# TPMT Thiopurine S-methyltransferase in Gallus gallus

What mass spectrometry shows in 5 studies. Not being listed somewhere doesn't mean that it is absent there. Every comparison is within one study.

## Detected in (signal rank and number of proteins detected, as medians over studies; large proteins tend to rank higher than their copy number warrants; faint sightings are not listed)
- midbrain; rank 2600 of 5800 (1 study)
- bursa of Fabricius (Gallus gallus with Reticuloendotheliosis virus); rank 2900 of 5600 (1 study)
- chondrogenic micromass culture; rank 3600 of 5900 (1 study)
- DT40 cells; rank 4200 of 6100 (1 study)

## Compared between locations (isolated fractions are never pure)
- migrasomes (collagen) vs cell body, in Gallus gallus embryo cells: 1.7-fold lower (n=3)
- migrasomes (trypsin) vs cell body, in Gallus gallus embryo cells: 1.8-fold lower (n=2)